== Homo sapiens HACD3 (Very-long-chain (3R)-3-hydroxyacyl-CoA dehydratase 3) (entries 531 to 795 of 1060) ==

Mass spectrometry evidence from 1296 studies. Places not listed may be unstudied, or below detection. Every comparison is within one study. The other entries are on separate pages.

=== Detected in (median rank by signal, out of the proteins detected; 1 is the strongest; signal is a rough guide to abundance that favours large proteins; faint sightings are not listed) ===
T-ALL cells: rank 2200 of 7500 (1 study)
WM239A cells: rank 2100 of 7200 (1 study)
imBMEP-A cells: rank 1500 of 3500 (1 study)
bronchial epithelial cells: rank 1700 of 4600 (2 studies, 1300 to 2100)
tonsil: rank 1500 of 3600 (2 studies, 1200 to 1900)
KGN cells: rank 1600 of 4100 (3 studies, 1600 to 1800)
786-O cells: rank 1200 of 2200 (1 study)
jejunal enterocytes: rank 2000 of 6200 (1 study)
EOL-1 cells: rank 2000 of 5900 (1 study)
MM.1S cells: rank 1900 of 5400 (7 studies, 750 to 4300)
platelets: rank 1500 of 3500 (4 studies, 1300 to 1800)
amygdala: rank 1100 of 1700 (1 study)
oral squamous cell carcinoma: rank 1700 of 4600 (1 study)
K029A cells: rank 2100 of 6300 (1 study)
SK-N-SH cells (Homo sapiens with Severe acute respiratory syndrome coronavirus 2): rank 1800 of 4600 (1 study)
NLF cells: rank 1600 of 3600 (1 study)
U-87 MG cells: rank 1900 of 5200 (4 studies, 1400 to 2200)
SW1710 cells: rank 1300 of 2500 (1 study)
myotubes: rank 1300 of 2500 (3 studies, 1000 to 1300)
jejunal mucosa: rank 2100 of 6400 (1 study)
lung: rank 1500 of 3400 (9 studies, middle half 1300 to 1600)
MEG-01 cells: rank 2200 of 7300 (2 studies, 1700 to 2800)
T cells: rank 1800 of 4400 (5 studies, 1400 to 1800)
hTERT RPE-1 cells: rank 2200 of 7100 (3 studies, 1100 to 2400)
sputum: rank 1300 of 2600 (1 study)
mature monocyte-derived dendritic cells (Homo sapiens with human herpesvirus 1): rank 1600 of 3800 (1 study)
SET-2 cells: rank 2000 of 5900 (1 study)
right atrial appendage: rank 1700 of 3900 (1 study)
CHP-212 cells: rank 1200 of 1900 (1 study)
HGEK-16 gingival keratinocytes: rank 1500 of 3100 (1 study)
duodenum: rank 1000 of 1500 (1 study)
air-liquid interface bronchial epithelial cultures (Homo sapiens with Rhinovirus C): rank 1200 of 1900 (1 study)
dermal lymphatic endothelial cells: rank 1800 of 4600 (1 study)
colorectal adenoma: rank 1900 of 5200 (2 studies, 1200 to 2600)
SK-N-SH cells (Homo sapiens with West Nile virus): rank 1500 of 3200 (1 study)
decidua: rank 1200 of 1900 (1 study)
SK-N-SH cells (Homo sapiens with Japanese encephalitis virus): rank 1500 of 3200 (1 study)
internal thoracic artery endothelial cells: rank 1500 of 3000 (1 study)
OCI-AML2 cells: rank 2000 of 5200 (2 studies, 1000 to 2900)
JeKo-1 cells: rank 2000 of 5500 (1 study)
SUP-T1 cells: rank 1400 of 2700 (2 studies, 1300 to 1500)
NCI-H838 cells: rank 1500 of 3100 (1 study)
A-498 cells: rank 2000 of 5300 (2 studies, 1900 to 2100)
ileum: rank 1600 of 3500 (1 study)
esophagus: rank 1900 of 4600 (4 studies, 580 to 2200)
bronchial epithelial cells (Homo sapiens with Severe acute respiratory syndrome-related coronavirus): rank 2000 of 5400 (1 study)
motor cortex: rank 1500 of 3000 (1 study)
KG-1 cells: rank 2100 of 6000 (1 study)
breast: rank 2200 of 6600 (2 studies, 2000 to 2400)
kidney: rank 1700 of 3900 (5 studies, 1000 to 1900)
ML-2 cells: rank 2100 of 5800 (1 study)
H292 cells: rank 1100 of 1700 (1 study)
brown adipocytes: rank 1500 of 3100 (1 study)
ME-1 cells: rank 2100 of 5800 (1 study)
trophectoderm stem cells: rank 1500 of 3000 (1 study)
MAST109 cells: rank 2600 of 8700 (1 study)
metastatic tumor: rank 1300 of 2100 (1 study)
iPSC-derived macrophages: rank 1900 of 4500 (4 studies, 1100 to 2600)
MOLT-4 cells: rank 2100 of 5600 (2 studies, 1400 to 2800)
RPE1 cells: rank 1900 of 4600 (3 studies, 1200 to 2100)
epidermal keratinocytes: rank 1600 of 3400 (2 studies, 870 to 2400)
HFFF2 cells: rank 2300 of 6700 (1 study)
giant cell tumor of bone cells: rank 2400 of 7000 (1 study)
RERF-LC-KJ cells: rank 1600 of 3300 (1 study)
dermal microvascular endothelial cells: rank 2300 of 6700 (2 studies, 2000 to 2700)
skin mast cells: rank 1500 of 2900 (1 study)
colon goblet cells: rank 2300 of 6800 (1 study)
MUTZ-3 cells: rank 1800 of 4200 (1 study)
interventricular septum: rank 2100 of 5400 (1 study)
HGEK-16 gingival keratinocytes (Homo sapiens with Aggregatibacter aphrophilus with Aggregatibacter actinomycetemcomitans): rank 1600 of 3300 (1 study)
NCI-H1568 cells: rank 2400 of 7200 (1 study)
bone marrow: rank 1800 of 3800 (2 studies, 1300 to 2200)
Patu-T cells: rank 1500 of 2800 (1 study)
intermediate monocytes: rank 1800 of 4100 (1 study)
regulatory T cells: rank 1600 of 3100 (1 study)
THP-1 cells: rank 2000 of 4600 (18 studies, middle half 1300 to 2900)
WPMY-1 cells: rank 1600 of 3100 (1 study)
myoblasts (Homo sapiens with Zika virus): rank 1700 of 3300 (1 study)
blood platelets: rank 1200 of 1900 (1 study)
bronchial epithelial cells (Homo sapiens with Severe acute respiratory syndrome coronavirus 2): rank 2100 of 5400 (1 study)
temporal artery: rank 1900 of 4200 (1 study)
pancreatic cancer cell lines: rank 1700 of 3500 (1 study)
HFFF-TERT fibroblasts (Homo sapiens with human cytomegalovirus): rank 2200 of 5800 (1 study)
Mast97 cells: rank 2700 of 8700 (1 study)
mature monocyte-derived dendritic cells (Homo sapiens with human herpesvirus 2): rank 1800 of 3800 (1 study)
RPTEC/TERT1 cells: rank 1900 of 4000 (1 study)
SCaBER cells: rank 2200 of 5400 (1 study)
KCNR cells: rank 2800 of 8700 (1 study)
RS4;11 cells: rank 2300 of 5800 (1 study)
PLB-985 cells: rank 2300 of 5900 (1 study)
hippocampus: rank 1900 of 4200 (3 studies, 630 to 2600)
VL-17A cells: rank 2300 of 6100 (1 study)
THP-1 cells (Homo sapiens with Semliki Forest virus): rank 2100 of 4900 (1 study)
CFPAC-1 cells: rank 1400 of 2200 (2 studies, 1200 to 1600)
HGEK-16 gingival keratinocytes (Homo sapiens with Aggregatibacter aphrophilus): rank 1700 of 3300 (1 study)
myoblasts: rank 1700 of 3400 (1 study)
conventional CD4+ T cells: rank 1600 of 3000 (1 study)
ECRF24 cells: rank 1700 of 3300 (1 study)
breast cell lines: rank 1500 of 2300 (1 study)
coronary artery smooth muscle cells: rank 1800 of 3600 (2 studies, 1700 to 1900)
MM6 cells: rank 2300 of 5900 (1 study)
dental pulp stem cells: rank 2000 of 4400 (1 study)
SNU-C5 cells (Homo sapiens with Escherichia coli): rank 2900 of 9100 (1 study)
small airway: rank 1600 of 2600 (1 study)
SUM159PT cells: rank 2300 of 5600 (2 studies, 1800 to 2700)
Ewing sarcoma cells: rank 2600 of 7300 (1 study)
stratum corneum: rank 1800 of 3500 (1 study)
BT-549 cells: rank 2600 of 7000 (3 studies, 1500 to 3300)
SNU-C5 cells: rank 2700 of 8000 (1 study)
LOUCY cells: rank 1900 of 3600 (1 study)
H1975 cells: rank 1700 of 3000 (1 study)
JSQ-3 cells: rank 1800 of 3300 (1 study)
adipose tissue mast cells: rank 1700 of 3000 (1 study)
gingival fibroblasts (Homo sapiens with Human alphaherpesvirus 1): rank 2200 of 5200 (1 study)
monocytes: rank 1600 of 2800 (1 study)
honeycomb cyst airway: rank 1800 of 3500 (1 study)
SIG-M5 cells: rank 2400 of 5800 (1 study)
glomerulus: rank 1700 of 2900 (2 studies, 1200 to 2100)
ovarian clear cell carcinoma cells: rank 2400 of 6100 (1 study)
THP-1 cells (Homo sapiens with Mycobacterium marinum): rank 1700 of 3100 (1 study)
KG-1a cells: rank 2400 of 6000 (1 study)
endothelial cells: rank 2100 of 4300 (1 study)
ALL-SIL cells: rank 1800 of 3300 (1 study)
NB4 cells: rank 2400 of 6000 (1 study)
HGEK-16 gingival keratinocytes (Homo sapiens with Aggregatibacter actinomycetemcomitans): rank 1800 of 3300 (1 study)
SCC61 cells: rank 1800 of 3300 (1 study)
92-1 cells: rank 1700 of 2900 (1 study)
SKM-1 cells: rank 2400 of 6000 (1 study)
kidney tubulointerstitium: rank 2600 of 6800 (1 study)
mature monocyte-derived dendritic cells: rank 1900 of 3800 (1 study)
MOLT-16 cells: rank 1800 of 3400 (1 study)
3D bone model: rank 1800 of 3300 (1 study)
peripheral blood mononuclear cells: rank 2500 of 6100 (4 studies, 1900 to 2700)
occipital artery: rank 2100 of 4200 (1 study)
HBEC3-KT cells: rank 2200 of 4600 (1 study)
HEL cells: rank 2400 of 5500 (1 study)
Mono-Mac-6 cells: rank 2500 of 6000 (1 study)
PEER cells: rank 1900 of 3400 (1 study)
transplanted colon organoids: rank 2200 of 4700 (1 study)
CD3+ T cells: rank 1800 of 3100 (1 study)
HPB-ALL cells: rank 1800 of 3200 (1 study)
SGBS preadipocytes: rank 1600 of 2600 (1 study)
neutrophils: rank 2300 of 5000 (1 study)
fibroblasts (Homo sapiens with Human betaherpesvirus 5): rank 2700 of 6900 (1 study)
CCRF-CEM cells: rank 1900 of 3600 (1 study)
CD8+ T cells: rank 1800 of 2900 (1 study)
naive T cells: rank 2400 of 5400 (1 study)
PL-21 cells: rank 2500 of 5700 (1 study)
C1R cells: rank 1600 of 2200 (1 study)
HEL92.1.7 cells: rank 2500 of 5800 (1 study)
tumor-associated macrophages: rank 2300 of 4700 (2 studies, 630 to 3900)
heart: rank 2000 of 3600 (2 studies, 1200 to 2800)
TEX cells: rank 2700 of 6800 (1 study)
pancreatic ductal adenocarcinoma xenograft (Homo sapiens with Mus musculus): rank 1800 of 2800 (1 study)
SiHa cells (Homo sapiens with Human papillomavirus type 16): rank 2100 of 3900 (1 study)
SW1990 cells: rank 2800 of 7000 (1 study)
epithelium overlying fibroblastic foci: rank 1700 of 2500 (1 study)
BJ-5ta cells: rank 2700 of 6400 (1 study)
hTERT-BJ-5ta fibroblasts: rank 1600 of 2300 (1 study)
monocytes (Homo sapiens with Zika virus): rank 1800 of 2800 (1 study)
T2 cells: rank 2300 of 4700 (1 study)
SD-1 cells: rank 2600 of 5700 (1 study)
kidney tubules: rank 2400 of 5000 (1 study)
monocyte-derived mature dendritic cells: rank 2100 of 3900 (1 study)
monocyte-derived mature dendritic cells (Homo sapiens with Human alphaherpesvirus 1): rank 2100 of 3900 (1 study)
muscle-tendon tissue: rank 1900 of 3000 (1 study)
EGI-1 cells: rank 2600 of 5800 (1 study)
RMG-1 cells: rank 1700 of 2500 (1 study)
OCI-AML5 cells: rank 2600 of 5900 (1 study)
subcutaneous adipose tissue: rank 2400 of 4800 (2 studies, 1800 to 3000)
mesenchymal stem cells: rank 2500 of 5100 (4 studies, 650 to 4600)
Caki-1 cells: rank 2000 of 3400 (1 study)
HK-2 cells (Homo sapiens with Severe acute respiratory syndrome coronavirus 2): rank 2300 of 4300 (1 study)
heart left ventricle: rank 2800 of 6800 (2 studies, 2500 to 3200)
ABC-1 cells: rank 2000 of 3300 (1 study)
KARPAS-45 cells: rank 2000 of 3400 (1 study)
naive pluripotent stem cells: rank 2300 of 4300 (1 study)
chronic lymphocytic leukemia cells: rank 2000 of 3400 (2 studies, 1600 to 2500)
skin organoid epidermis: rank 2900 of 7100 (1 study)
coronary artery endothelial cells: rank 2000 of 3100 (3 studies, 1200 to 2300)
HUVEC-CS cells: rank 2700 of 5900 (1 study)
bone marrow plasma cells: rank 2500 of 4900 (2 studies, 2300 to 2700)
SCC13 cells: rank 2300 of 4400 (1 study)
adipose-derived stem cells: rank 2000 of 3100 (1 study)
left ventricle myocardium: rank 1800 of 2700 (1 study)
OECM-1 cells: rank 2900 of 6700 (1 study)
HSB-2 cells: rank 2100 of 3300 (1 study)
U1 cells (Homo sapiens with Human immunodeficiency virus 1): rank 2900 of 6400 (1 study)
myocardium: rank 2800 of 6000 (1 study)
THP-1 macrophages (Homo sapiens with Vaccinia virus): rank 3100 of 7200 (1 study)
cancer cell lines: rank 3100 of 6900 (2 studies, 2000 to 4100)
OKF6/TERT1 cells: rank 2400 of 4100 (1 study)
Caki-2 cells: rank 2100 of 3300 (1 study)
memory T cells: rank 2700 of 5500 (1 study)
mammary xenograft tumor (Homo sapiens with Mus musculus): rank 3300 of 8100 (1 study)
skull: rank 2400 of 4200 (2 studies, 2200 to 2600)
P12-ICHIKAWA cells: rank 2200 of 3300 (1 study)
blood neutrophils: rank 2400 of 4200 (4 studies, 1900 to 2700)
monocyte-derived mature dendritic cells (Homo sapiens with Human alphaherpesvirus 2): rank 2300 of 3900 (1 study)
HFF-1 cells (Homo sapiens with Monkeypox virus): rank 2100 of 3000 (1 study)
CD4+CCR6+ T cells: rank 2700 of 5000 (1 study)
vertebra: rank 2900 of 5700 (1 study)
kidney tubular epithelial cells: rank 3700 of 9200 (1 study)
pelvis: rank 2900 of 5400 (1 study)
right atrium: rank 2900 of 5300 (1 study)
hematopoietic stem cells: rank 2400 of 3500 (1 study)
testis: rank 3100 of 5700 (1 study)
vertebra bone marrow: rank 3000 of 5400 (1 study)
HFFF-TERT fibroblasts (Homo sapiens with Vaccinia virus): rank 3400 of 6900 (2 studies, 3300 to 3500)
luminal progenitor cells: rank 3100 of 5800 (1 study)
HFFF-TERT fibroblasts (Homo sapiens with Human betaherpesvirus 5): rank 3400 of 7000 (2 studies, 3200 to 3700)
HFFF-TERT fibroblasts: rank 3400 of 6900 (2 studies, 3400 to 3500)
left ventricle: rank 3400 of 6700 (2 studies, 2100 to 4800)
carotid atherosclerotic plaque: rank 2800 of 4400 (1 study)
LP-1 cells: rank 3800 of 8100 (1 study)
left atrium: rank 3100 of 5300 (1 study)
lymphoma cell lines: rank 4200 of 9100 (1 study)
colon cancer cells: rank 3400 of 6100 (1 study)
skull bone marrow: rank 2900 of 4300 (1 study)
pelvis bone marrow: rank 3300 of 5500 (1 study)
NCI-H929 cells: rank 4100 of 8500 (1 study)
HaCaT cells (Homo sapiens with Human alphaherpesvirus 1): rank 3600 of 6600 (1 study)
CD34+ hematopoietic stem/progenitor cells: rank 3800 of 7000 (1 study)
choroid plexus organoids: rank 3600 of 6300 (1 study)
renal proximal tubular epithelial cells (Homo sapiens with BK polyomavirus): rank 3900 of 7500 (1 study)
tumor: rank 3600 of 6200 (1 study)
renal proximal tubular epithelial cells: rank 4000 of 7500 (1 study)
fibroblasts (Homo sapiens with human cytomegalovirus): rank 3800 of 6600 (1 study)
OPM-2 cells: rank 4300 of 8100 (1 study)
urothelial cells: rank 4300 of 7500 (1 study)
synovial membrane: rank 4200 of 7000 (1 study)
urothelial cells (Homo sapiens with BK polyomavirus): rank 4400 of 7500 (1 study)
pleura: rank 3800 of 5500 (1 study)
OCI-Ly1 cells: rank 4600 of 7900 (1 study)
pancreatic neuroendocrine neoplasm: rank 4400 of 7000 (1 study)
LM2 cells: rank 4500 of 7400 (1 study)
fibroblasts (Homo sapiens with Murine respirovirus): rank 4600 of 7300 (1 study)
JJN-3 cells: rank 5000 of 8400 (1 study)

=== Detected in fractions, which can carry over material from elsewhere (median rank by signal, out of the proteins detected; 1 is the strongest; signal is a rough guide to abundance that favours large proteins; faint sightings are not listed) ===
lung adenocarcinoma cell lines, membranes: rank 34 of 2200 (1 study)
HEK293T cells, SEC61b-positive ER membrane vesicles: rank 34 of 1700 (1 study)
HEK293T cells, REEP5-positive ER membrane vesicles: rank 98 of 3700 (1 study)
A549 cells, early endosomes (Homo sapiens with Influenza A virus): rank 160 of 7400 (1 study)
NB-EBC1 cells, plasma membrane: rank 130 of 5000 (1 study)
HEK293 cells, polysome fractions 9-10: rank 110 of 2900 (1 study)
NLF cells, plasma membrane: rank 170 of 4300 (1 study)
HEK293F cells, microsomes: rank 150 of 3500 (1 study)
retinal pigment epithelium, mitochondria-enriched fraction: rank 190 of 4100 (1 study)
SH-SY5Y cells, extracellular neuromelanin-like granules: rank 130 of 1900 (1 study)
Kelly cells, plasma membrane: rank 180 of 3400 (1 study)
A549 cells, late endosomes (Homo sapiens with Influenza A virus): rank 280 of 7200 (1 study)
NGP cells, plasma membrane: rank 250 of 5500 (1 study)
neuroblastoma xenograft, plasma membrane: rank 230 of 4300 (1 study)
SHEP21N cells, membranes: rank 200 of 3200 (1 study)
NBL-S cells, plasma membrane: rank 260 of 4800 (1 study)
fetal cortex cerebroids, insoluble extracellular matrix fraction: rank 190 of 2500 (1 study)
HEK293 cells, nucleoplasm: rank 260 of 4000 (1 study)
HEK293 cells, exported nanoparticle-condensate complexes: rank 200 of 2500 (1 study)
IMR-5 cells, plasma membrane: rank 280 of 4500 (1 study)
liver, microsomes: rank 280 of 3800 (1 study)
U2OS cells, mitochondria-enriched membranes: rank 300 of 3900 (1 study)
IMR-90 cells, insoluble fraction: rank 410 of 7300 (1 study)
NCI-H358 tumoroids, extracellular matrix extract: rank 250 of 2500 (1 study)
angular gyrus, sarkosyl-insoluble fraction: rank 430 of 7500 (1 study)
U2OS cells, mitochondrial membranes: rank 310 of 3600 (1 study)
HEK293T cells, mitochondria: rank 280 of 2800 (2 studies, 75 to 480)